**Mus musculus FYVE, RhoGEF and PH domain-containing protein 1 (Fgd1)**

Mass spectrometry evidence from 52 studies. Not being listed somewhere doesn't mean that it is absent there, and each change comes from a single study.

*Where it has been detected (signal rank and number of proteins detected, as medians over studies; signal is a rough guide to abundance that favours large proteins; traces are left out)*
  primary neurons — no. 2300 of 9200 (1 study)
  calvaria — no. 2400 of 4600 (1 study)
  cortical neurons — no. 3400 of 7700 (2 studies, 2900 to 4000)
  cortex — no. 3400 of 6700 (1 study)
  embryonic stem cells — no. 3200 of 5700 (14 studies, middle half 2800 to 3400)
  CGR8 cells — no. 3200 of 6000 (1 study)
  spermatogonia — no. 3800 of 7300 (1 study)
  pluripotent stem cells — no. 3700 of 7000 (1 study)
  head — no. 3400 of 5800 (1 study)
  pelvis — no. 3500 of 6100 (1 study)
  hippocampus — no. 3600 of 6400 (4 studies, 1900 to 4500)
  posterior presomitic mesoderm — no. 3900 of 7400 (1 study)
  somites — no. 4200 of 7500 (1 study)
  forearm bone — no. 3800 of 6400 (1 study)
  anterior presomitic mesoderm — no. 4200 of 7500 (1 study)
  ovary — no. 4500 of 7900 (1 study)
  embryonic fibroblasts — no. 4400 of 7700 (3 studies, 3300 to 5000)
  femur — no. 4200 of 6200 (1 study)
  cerebral cortex — no. 4400 of 7000 (3 studies, 3400 to 5100)
  hippocampal neurons — no. 4800 of 7300 (2 studies, 4400 to 5200)
  brain — no. 4800 of 7200 (4 studies, 3000 to 6000)
  retina — no. 5000 of 7500 (2 studies, 4800 to 5200)
  striatum — no. 5600 of 8800 (1 study)

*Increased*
  mouse E14Tg2a embryonic stem cells | epiblast-like stem cells (72 h) vs 2iL ground state | 1.8× (n=3)
  mouse E14Tg2a embryonic stem cells | 2iL to serum/LIF for 3 days vs 2iL | 1.6× (n=3)
  right ventricle of mice | Pkp2 conditional knockout vs control | 1.3× (n=5)

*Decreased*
  female 1.8 XX mouse embryonic stem cells | XO vs XX wild type | 2.2× (n=6)
  mouse embryonic stem cell-derived gastruloids | 120 h vs 0 h | 1.6× (n=3)
  mouse embryonic stem cell-derived gastruloids | 96 h vs 0 h | 1.5× (n=3)

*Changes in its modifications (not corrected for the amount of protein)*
  S116 phosphorylation (P52734): mouse 3T3-L1 adipocytes differentiated in culture | dexamethasone vs untreated, both insulin-stimulated | 1.5× lower (n=4)
  S116 phosphorylation (UID30311): mouse IB10 embryonic stem cells | 1 Gy X-rays vs unirradiated, 5 min after irradiation | 3.6× lower (n=6)
  S116 phosphorylation (UID30311): mouse IB10 embryonic stem cells | 0.1 Gy X-rays vs unirradiated, 24 h after irradiation | 2.4× lower (n=6)
  S135 phosphorylation (P52734): left ventricle tissue of adult mice | enalapril and metoprolol vs saline, in sham-operated mice | 2.6× lower (n=6)
  S135 and/or S149 phosphorylation (P52734): Erk1-knockout, Erk2-null mouse embryonic stem cells expressing analogue-sensitive Erk2 Q103A and inducible cRAF-ErT2 | 4OHT induction of cRAF-ErT2 (2 h) vs non-induced, both with DMSO | 2.7× higher (n=3)
  S665 phosphorylation (P52734): hippocampus of adult male C57BL/6N mice | pilocarpine-induced status epilepticus vs mock treatment, both 4 h after, diazepam given to both | 1.4× higher (n=4)
  S714 phosphorylation (P52734): 3T3-L1 adipocytes differentiated in culture from fibroblasts | insulin stimulation vs no insulin, both untreated | 3.3× higher (n=4)
  S714 phosphorylation (P52734): mouse embryonic stem cells (E14TG2a) differentiated towards epiblast-like cells | 1 h of epiblast-like cell induction vs untreated | 2.5× higher (n=4)
  S714 phosphorylation (P52734): Erk1-knockout, Erk2-null mouse embryonic stem cells expressing analogue-sensitive Erk2 Q103A and inducible cRAF-ErT2 | 4OHT induction of cRAF-ErT2 (2 h) vs non-induced, both with DMSO | 2.2× higher (n=3)
  S714 phosphorylation (P52734): Erk1-knockout, Erk2-null mouse embryonic stem cells expressing analogue-sensitive Erk2 Q103A and inducible cRAF-ErT2 | 1-NM-PP1 vs DMSO pretreatment, both with 4OHT induction | 1.6× lower (n=3)
  S815 phosphorylation (P52734): Erk1-knockout, Erk2-null mouse embryonic stem cells expressing analogue-sensitive Erk2 Q103A and inducible cRAF-ErT2 | 4OHT induction of cRAF-ErT2 (2 h) vs non-induced, both with DMSO | 2.2× higher (n=3)
  S82 phosphorylation (P52734): Erk1-knockout, Erk2-null mouse embryonic stem cells expressing analogue-sensitive Erk2 Q103A and inducible cRAF-ErT2 | 4OHT induction of cRAF-ErT2 (2 h) vs non-induced, both with DMSO | 2.4× higher (n=3)
  S821 phosphorylation (P52734): Erk1-knockout, Erk2-null mouse embryonic stem cells expressing analogue-sensitive Erk2 Q103A and inducible cRAF-ErT2 | 4OHT induction of cRAF-ErT2 (2 h) vs non-induced, both with DMSO | 2.3× higher (n=3)
  S931 phosphorylation (P52734): cultured hippocampal neurons from mouse embryos (DIV21) | high KCl (56 mM, 5 min) vs low KCl (5.6 mM, 5 min) | 2.4× higher (n=4)
  T710 phosphorylation (P52734): Erk1-knockout, Erk2-null mouse embryonic stem cells expressing analogue-sensitive Erk2 Q103A and inducible cRAF-ErT2 | 4OHT induction of cRAF-ErT2 (2 h) vs non-induced, both with DMSO | 1.5× higher (n=3)
  T710 and/or S714 phosphorylation (P52734): quiescent primary lung fibroblasts from mice, grown to confluence in culture | 450 mOsm/l medium vs 350 mOsm/l control, both at 37 °C | 1.6× lower (n=2)
  Y93 phosphorylation (P52734): mouse 3T3-L1 adipocytes differentiated in culture | dexamethasone vs untreated, both insulin-stimulated | 1.9× lower (n=4)